## Sus scrofa HPCA (Neuron-specific calcium-binding protein hippocalcin)

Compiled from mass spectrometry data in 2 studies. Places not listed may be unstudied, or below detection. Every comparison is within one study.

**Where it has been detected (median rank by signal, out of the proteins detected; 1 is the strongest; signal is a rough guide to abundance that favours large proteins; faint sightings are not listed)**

caudate nucleus — #170 of 5100 (1 study)
cerebral cortex — #510 of 4600 (1 study)
pancreas — #3500 of 6900 (1 study)